== Protein mono-ADP-ribosyltransferase PARP14 (Parp14) in Mus musculus ==

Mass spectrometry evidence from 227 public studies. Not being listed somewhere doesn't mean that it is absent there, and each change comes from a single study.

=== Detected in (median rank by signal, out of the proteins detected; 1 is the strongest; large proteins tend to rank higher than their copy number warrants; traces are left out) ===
ML-1 cells — no. 180 of 7000 (1 study)
spinal cord macrophages — no. 340 of 8400 (1 study)
γδT17 cells — no. 300 of 6100 (1 study)
colon epithelial cells — no. 610 of 6800 (3 studies, 480 to 2900)
liver sinusoidal endothelial cells — no. 610 of 6500 (1 study)
lymph node T cells — no. 650 of 7000 (1 study)
marginal zone B cells — no. 580 of 4900 (1 study)
splenic marginal zone B cells — no. 580 of 4900 (1 study)
gastrocnemius muscle — no. 540 of 3000 (2 studies, 440 to 640)
immortalized macrophages — no. 720 of 4900 (1 study)
B cells — no. 880 of 6800 (2 studies, 240 to 1500)
preosteoclasts — no. 840 of 5600 (1 study)
glomeruli — no. 1200 of 9700 (1 study)
ileum — no. 1000 of 6100 (1 study)
cortical GFP-negative cells — no. 820 of 3900 (2 studies, 700 to 950)
bone marrow monocytes — no. 840 of 4100 (1 study)
Th17 cells — no. 1100 of 6000 (1 study)
colon epithelium (Mus musculus with Citrobacter rodentium) — no. 1300 of 6300 (1 study)
bone marrow-derived macrophages — no. 1200 of 5100 (11 studies, middle half 550 to 2200)
spleen B cells — no. 1300 of 5900 (2 studies, 1100 to 1500)
naive CD4+ T cells — no. 1300 of 4200 (2 studies, 880 to 1700)
cytotoxic T cells — no. 1600 of 6600 (5 studies, 960 to 1900)
liver endothelial cells — no. 1300 of 4100 (1 study)
hepatocytes — no. 1700 of 7100 (2 studies, 400 to 3000)
cortico-hippocampal neurons — no. 1300 of 3800 (1 study)
reticulocytes — no. 1000 of 2500 (1 study)
Th2 cells — no. 1800 of 7200 (2 studies, 1600 to 1900)
skin fibroblasts — no. 1500 of 5400 (1 study)
T-cell blasts — no. 1400 of 4100 (1 study)
activated B cells — no. 1900 of 7800 (2 studies, 1500 to 2400)
fetal liver HSPCs — no. 1400 of 3800 (1 study)
cecal submucosal edema — no. 1000 of 2100 (1 study)
small intestine — no. 1800 of 6000 (2 studies, 1700 to 1900)
T cells — no. 1800 of 6100 (3 studies, 550 to 2500)
lung tumor — no. 1700 of 5500 (1 study)
kidney glomerulus — no. 2200 of 8800 (1 study)
CD4+ T cells — no. 2000 of 7100 (7 studies, 470 to 2700)
subcutaneous adipose tissue — no. 2300 of 8700 (1 study)
colon (Mus musculus with Citrobacter rodentium) — no. 1700 of 4700 (1 study)
activated splenocytes — no. 1700 of 5000 (1 study)
bone marrow — no. 2100 of 7600 (2 studies, 600 to 3700)
visceral adipose tissue — no. 2300 of 8700 (1 study)
Hoxb8-derived macrophages — no. 1900 of 5100 (2 studies)
activated CD4+ T cells — no. 1900 of 4600 (2 studies, 1600 to 2100)
naive CD8+ T cells — no. 1900 of 4700 (2 studies, 1500 to 2300)
proximal colon — no. 2100 of 5900 (1 study)
distal colon — no. 2100 of 6000 (1 study)
N9 microglia — no. 2300 of 6300 (1 study)
pericytes — no. 2100 of 5000 (1 study)
colon — no. 2700 of 8200 (4 studies, 2400 to 3200)
small intestine epithelium — no. 2100 of 4900 (1 study)
jejunum — no. 2700 of 7600 (2 studies, 2300 to 3100)
preMegE bone marrow progenitors — no. 2000 of 4200 (1 study)
bone marrow pro/pre-B cells — no. 2000 of 4200 (1 study)
gonadal white adipocytes — no. 2800 of 7600 (1 study)
preCFU-E bone marrow progenitors — no. 2100 of 4400 (1 study)
CD8+ T cells — no. 2700 of 6700 (11 studies, middle half 1800 to 3000)
hypothalamus — no. 2300 of 4800 (2 studies, 880 to 3700)
bone marrow-derived dendritic cells (Mus musculus with Murine coronavirus) — no. 1700 of 2600 (1 study)
alveolar macrophages — no. 2100 of 4000 (1 study)
adipose tissue — no. 2700 of 6500 (1 study)
lung neutrophils — no. 2200 of 4200 (1 study)
RAW264.7 cells — no. 2600 of 5500 (2 studies, 1900 to 3200)
fibroblasts — no. 2400 of 4800 (1 study)
Hepa 1-6 cells — no. 3100 of 7800 (1 study)
natural killer cells — no. 2400 of 4600 (2 studies, 2100 to 2600)
bone marrow inflammatory monocytes — no. 2900 of 6700 (1 study)
blood myeloid cells — no. 2800 of 6000 (1 study)
glomerular endothelial cells — no. 2300 of 4000 (1 study)
kidney — no. 2700 of 5400 (4 studies, 2700 to 3800)
NSC-34 cells — no. 2900 of 6300 (1 study)
spleen T cells — no. 2100 of 3300 (1 study)
splenic red pulp macrophages — no. 3000 of 6400 (1 study)
epididymal white adipose tissue — no. 2900 of 6200 (3 studies, 2800 to 4800)
intestinal epithelial cells — no. 3200 of 7300 (1 study)
immortalized bone marrow-derived macrophages — no. 2600 of 4800 (4 studies, 1900 to 3800)
lung — no. 3100 of 6600 (11 studies, middle half 2100 to 3800)
spleen — no. 3300 of 7500 (9 studies, middle half 1700 to 3800)
microglia — no. 3100 of 6300 (7 studies, 500 to 3500)
intestine — no. 3400 of 7600 (3 studies, 2200 to 4300)
BV-2 cells — no. 3100 of 6200 (3 studies, 2100 to 5200)
liver — no. 3000 of 5700 (42 studies, middle half 2000 to 3700)
heart left ventricle — no. 2900 of 5000 (1 study)
blood progenitor cells — no. 3700 of 8300 (1 study)
MutuDC cells — no. 3300 of 6400 (1 study)
brain — no. 3400 of 6800 (8 studies, middle half 2700 to 4700)
cortical astrocytes — no. 3300 of 6500 (1 study)
induced regulatory T cells — no. 2500 of 3800 (1 study)
primary hepatocytes — no. 2900 of 4900 (2 studies, 2700 to 3200)
macrophages — no. 3100 of 5500 (2 studies, 2700 to 3500)
cultured microglia — no. 3500 of 7000 (1 study)
embryonic stem cells — no. 3600 of 7200 (2 studies, 2600 to 4700)
cortex — no. 2800 of 4100 (2 studies, 930 to 4600)
brown adipose tissue — no. 3500 of 6600 (2 studies, 3300 to 3800)
bEnd.3 cells — no. 3400 of 5600 (1 study)
pelvis — no. 3600 of 6100 (1 study)
subcutaneous white adipose tissue — no. 3900 of 6900 (2 studies, 3100 to 4600)
peritoneal macrophages — no. 3800 of 6800 (1 study)
thymus — no. 4100 of 7900 (2 studies, 3700 to 4600)
Ba/F3 cells — no. 3600 of 5700 (1 study)
pancreatic islets — no. 4400 of 8500 (2 studies, 4000 to 4800)
forearm bone — no. 3900 of 6400 (1 study)
pluripotent stem cells — no. 4100 of 7000 (1 study)
spermatogonia — no. 4300 of 7300 (1 study)
gastruloids — no. 3700 of 5500 (1 study)
LM3 cells — no. 4000 of 5800 (1 study)
large intestine — no. 4500 of 7300 (1 study)
embryonic fibroblasts — no. 4900 of 8000 (2 studies, 4300 to 5500)
ovary — no. 4900 of 7900 (1 study)
pancreas — no. 5000 of 7900 (1 study)
forebrain — no. 5200 of 7600 (1 study)
IMG microglial cells — no. 5600 of 8100 (1 study)
hepatoma cells — no. 5800 of 8600 (1 study)

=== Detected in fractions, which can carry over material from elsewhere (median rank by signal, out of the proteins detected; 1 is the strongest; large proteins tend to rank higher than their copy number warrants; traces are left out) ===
pluripotent stem cells, chromatin — no. 1400 of 5600 (1 study)
bone marrow, cytoplasm — no. 2200 of 8000 (1 study)
embryonic stem cells, chromatin — no. 2200 of 7900 (1 study)

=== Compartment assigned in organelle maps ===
cytoplasm — liver

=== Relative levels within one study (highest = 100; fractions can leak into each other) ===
microglia 100, cultured microglia 96, BV-2 cells 28
liver 100, kidney 41, brain 31
small intestine 100, spleen 47, bone marrow 42, lung 34, down to stomach 20

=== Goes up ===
primary B cells from mouse lymph nodes, activated in culture; LPS + IL-4 stimulation vs naive: 2.7× (n=3)
CD19+ B cells sorted from lymph nodes of adult C57BL/6 mice; LPS and IL-4 (24 h) vs naive: 2× (n=3)
splenic CD23+ B cells from mice, purified and stimulated in vitro; TLR9 ligand added vs none, in wild-type B cells stimulated with anti-IgM and anti-CD40: 1.3× (n=4)
splenic CD23+ B cells from mice, purified and stimulated in vitro; TLR9 ligand added vs none, in Rock1 knockout B cells stimulated with anti-IgM and anti-CD40: 1.4× (n=4)
B cells purified from lymph nodes of adult C57BL/6 mice; anti-CD40 + IL-4 (40 h) vs naive: 1.7× (n=3)
blastocysts from C57BL/6J female x PWK/PhJ male mice, cultured in vitro from 8-cell embryos vs full-grown oocytes of C57BL/6J female mice; blastocyst vs full-grown oocyte: quantified only in Blastocyst (n=2)
FACS-sorted blood progenitor cells from mice; GATA-2 -77 enhancer mutant vs wild type: 1.9× (n=3)
membrane fraction of bone marrow cells from INR leukemic mice co-cultured with bone marrow endothelial cells; Compound 27 Elovl1 inhibitor (7 days) vs vehicle: 1.8× (n=3)
bone marrow-derived macrophages of C57BL/6 mice differentiated in culture with CSF1; LPS vs untreated: 4.3× (n=3)
bone marrow-derived macrophages differentiated in vitro with M-CSF from C57BL/6J mice; LPS (10 ng/ml, 24 h) vs untreated: 1.9× (n=4)
bone marrow-derived macrophages from C57BL/6 mice differentiated in culture with M-CSF; LPS and IFN-gamma (M1-like) vs IL-4 (M2-like) polarisation: 2.8× (n=3)
bone marrow-derived macrophages from C57BL/6 mice differentiated in culture with M-CSF; PGN4.9 nanoadjuvant vs no nanoadjuvant, in IL-4-polarised macrophages: 3× (n=3)
interscapular brown adipose tissue of mice; high-fat diet vs normal chow diet: 1.7× (n=4)
cultured Kras-driven mouse cancer cells (PMXS vector control line); 24 h starvation vs untreated: 1.4× (n=3)
CD8 T cells sorted from lymph nodes of P14 TCR-transgenic mice after in vitro peptide stimulation; PD184352 (2 uM) vs no inhibitor, both GP33-stimulated for 24 h: 1.7× (n=3)
decellularized extracellular matrix of colon from mice; DSS colitis day 10 vs healthy: 1.6× (n=5)
isolated colonic epithelial cells of mice; Citrobacter rodentium infection (14 days) vs uninfected, in epithelial Dhps-deleted mice: 5.7× (n=3)
EpCAM+ colonic epithelial cells sorted from distal colon of C57BL/6 mice; wild-type C. rodentium-attached cells (6 dpi) vs uninfected: 1.4× (n=3)
distal colon of mice; treated vs untreated: 2.2× (n=8)
immortalized mouse embryonic fibroblasts; Clpp knockout vs control, both with non-targeting siRNA: quantified only in CLPP KO (n=3)
immortalized adult-derived mouse microglial (IMG) cells; LPS (24 h) vs untreated, in wild type cells: 5.1× (n=3)
immortalized adult-derived mouse microglial (IMG) cells; LPS (24 h) vs untreated, in Kdm5b knockout cells: 4.7× (n=3)
immortalized bone marrow-derived macrophages (iBMDMs) from mouse; LPS (200 ng/ml, 8 h) vs untreated: 1.8× (n=4)
immortalised bone marrow-derived macrophages (iBMDM) from mice, control sgRNA; LPS (6 h) vs untreated: 1.9× (n=4)
immortalised bone marrow-derived macrophages (iBMDM) from mice, control sgRNA; LPS (12 h) vs untreated: 2.4× (n=4)
immortalized bone-marrow-derived macrophages from mice; Pam3CSK4 (100 ng/mL, 6 h) vs untreated: 2.3× (n=3)
immortalized bone-marrow-derived macrophages from mice; extracellular Kdo2-lipid A (1 ng/mL, 24 h) vs untreated: 2× (n=3)
immortalized bone-marrow-derived macrophages from mice; Pam3CSK4 priming then transfected Kdo2-lipid A vs untreated: 3× (n=3)
immortalized bone-marrow-derived macrophages from mice; Pam3CSK4 priming then transfected lipid IVa vs untreated: 1.8× (n=3)
intestinal epithelial cells isolated from the colon of mice; wild-type Citrobacter rodentium infection vs uninfected: 1.8× (n=2)
kidney of adult male C57BL/6 mice; sepsis-associated acute kidney injury vs sepsis without kidney injury, both 24 h after LPS: 4.3× (n=6)
kidney of male mice; ischemia-reperfusion injury vs sham, both on methionine-deprived diet: quantified only in IRI Met-deprived (n=3)
Lin-negative leukemia stem cells sorted from spleens of leukemic mice; Slc6a6 (TauT) knockout vs wild type: 1.9× (n=5)
cytoplasmic fraction of livers from 3-month-old C57BL/6 mice; hepatocyte-specific Atg7 knockout vs control: 2.4×
mouse macrophages in culture; Neisseria OMVs (50 µg/mL, 24 h) vs PBS: 5.8× (n=3)
macrophages differentiated in culture from mouse Hoxb8 progenitors with M-CSF; LPS (100 ng/ml, 24 h) vs untrained: 4.6× (n=4)
macrophages differentiated in culture from mouse Hoxb8 progenitors with M-CSF; poly(I:C) (10 µg/ml, 24 h) vs untrained: 4.6× (n=4)
MutuDC dendritic cell line from mouse; CpG vs mock: 8.7× (n=3)
MutuDC dendritic cell line from mouse; bafilomycin A1 vs mock: 2.8× (n=3)
pancreas of mice; cerulein-induced acute pancreatitis vs sham: 2.1× (n=6)
primary hepatocytes isolated from liver of adult male C57BL/6NTac mice and 2D-cultured vs liver of adult male C57BL/6NTac mice; 24 h 2D culture of primary hepatocytes vs whole liver: quantified only in Cultured 24 h (n=8)
proximal colon of mice; treated vs untreated: 2.3× (n=8)
mouse RAW264.7 macrophage cell line; IFN-γ and LPS (24 h) vs untreated: 6× (n=3, technical repeats)
phagosomes isolated from RAW264.7 mouse macrophages; IFN-γ activation vs resting: 3.3× (n=3)
RAW264.7-Dox-Cas9 mouse macrophage cells with Cas9 induced by doxycycline; LPS vs untreated, in ROSA control knockout cells: 5× (n=3)
spleen of C57BL/6J mice; 4 weeks vs 1 week of age: 1.6× (n=10)

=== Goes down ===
bone marrow-derived macrophages differentiated in vitro with M-CSF from C57BL/6J mice; LPS plus dexamethasone vs LPS alone (24 h): 1.8× (n=4)
mouse C3H10T1/2 cells; Acly shRNA knockdown vs control: 6.3× (n=3)
mouse embryonic stem cell-derived gastruloids; 48 h vs 0 h: 1.9× (n=3)
mouse embryonic stem cell-derived gastruloids; 72 h vs 0 h: quantified only in 0 h (n=3)
mouse embryonic stem cell-derived gastruloids; 96 h vs 0 h: quantified only in 0 h (n=3)
mouse embryonic stem cell-derived gastruloids; 120 h vs 0 h: quantified only in 0 h (n=3)
medium conditioned for 24 h by gonadal white adipose tissue adipocytes from high-fat-diet-fed mice; medium from Atg7 knockout adipocytes vs medium from wild type adipocytes, both on high-fat diet: 1.8× (n=4)
mouse Hepa1-6 hepatoma cells; 6-AN/Cys@ZIF-8 (24 h) vs untreated: 1.6× (n=4)
Hoxb8-immortalized myeloid progenitors from C57BL/6 mice differentiated into macrophages in culture; CCDC134 knockout vs control sgRen: 1.7× (n=4)
immortalized bone-marrow-derived macrophages from mice; extracellular lipid IVa vs extracellular Kdo2-lipid A (1 ng/mL, 24 h): 1.8× (n=3)
lung tissue of mice; bleomycin vs saline, in Vcan heterozygous mice: 1.6× (n=3)
sorted blood reticulocytes of mice; Ypel5 conditional knockout vs wild type: 1.6× (n=3)
sorted blood reticulocytes of mice; Ube2h conditional knockout (Vav1-Cre) vs wild type: 1.5× (n=3)
splenic B cells from adult C57BL/6J mice; fluvastatin pre-treatment vs none, both LPS + IL-4 in cholesterol-free medium: 1.7× (n=4)
subcutaneous white adipose tissue of male C57BL/6J mice; cold (5 °C) vs thermoneutral (30 °C), 3 weeks: 1.7× (n=5)

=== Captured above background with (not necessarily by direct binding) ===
benzonase-treated chromatin immunoprecipitates from formaldehyde-crosslinked liver of C57BL/6N mice; BMAL1 pull-down vs IgG control, with benzonase: quantified only in BMAL1 (n=4)
streptavidin pull-downs of APEX2-biotinylated proteins from the striatum of adult mice with Anxa1-Cre-targeted dopamine axons; Anxa1-Cre APEX2 pull-down vs Cre-negative control, Lrrk2 G2019S vehicle: quantified only in G2019S vehicle (n=3)

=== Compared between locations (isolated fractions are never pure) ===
Mus musculus; GFP-positive interneurons vs GFP-negative cells, both sham: 5.6× lower (n=6)
Mus musculus; kidney vs brain: 1.3× higher (n=2)
Mus musculus; liver vs brain: 1.4× higher (n=2)
Mus musculus; liver vs brain: 3.2× higher (n=2)
Mus musculus nuclear extract; lung vs liver, ZT7: 1.8× lower (n=3)
Mus musculus T-cell blasts; exosomes vs parental cell lysate: 9.2× lower (n=3)
Mus musculus T-cell blasts; exosomes vs parental cell lysate: 2.7× lower (n=3)

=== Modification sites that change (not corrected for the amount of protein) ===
S1407 phosphorylation (Q2EMV9): mouse Ba/F3 pro-B cells expressing JAK2; JAK2 V617F vs wild-type JAK2, both untreated: quantified only in WT untreated (n=4)
S1407 phosphorylation (Q2EMV9): mouse NMuMG mammary epithelial cells stably expressing the indicated construct; Fgfr2 lacking exon 18 fused to Bicc1 vs full-length Fgfr2 fused to Bicc1: 1.9× higher (n=3)